## High-dose AT-0174 and conditioned medium of human MDA-MB-453 breast cancer cells in forced suspension

Breast cancer cells that survive without attachment raise their levels of TDO2, which, like IDO1, converts tryptophan into N-formylkynurenine, the precursor of kynurenine, an activator of the aryl hydrocarbon receptor. MDA-MB-453 cells were held in forced suspension on poly-HEMA-coated plates and given 10 µM of the dual TDO2/IDO1 inhibitor AT-0174 or DMSO vehicle for 48 hours. The spent medium was profiled by LC-MS in positive ion mode.

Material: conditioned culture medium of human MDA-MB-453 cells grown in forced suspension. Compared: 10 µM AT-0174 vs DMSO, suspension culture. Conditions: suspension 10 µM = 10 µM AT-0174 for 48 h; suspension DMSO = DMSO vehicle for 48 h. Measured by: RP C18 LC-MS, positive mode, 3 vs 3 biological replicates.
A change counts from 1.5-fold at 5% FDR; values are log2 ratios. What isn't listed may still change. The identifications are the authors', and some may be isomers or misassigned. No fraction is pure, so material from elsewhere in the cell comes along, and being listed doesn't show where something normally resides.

Of 67 compounds tested, none was higher and 3 lower in “suspension 10 µM” than in “suspension DMSO”.

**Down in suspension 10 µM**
metabolite	log2 ratio	same direction in
N-Formylkynurenine	-1.2	3/3
5-Hydroxyindoleacetic acid	-1.2	3/3
Kynurenine	-1.1	3/3

The drop in N-formylkynurenine and kynurenine, the first two products of the kynurenine pathway, fits the inhibition of TDO2 and IDO1. 5-Hydroxyindoleacetic acid, which derives from tryptophan via serotonin, falls by a similar amount.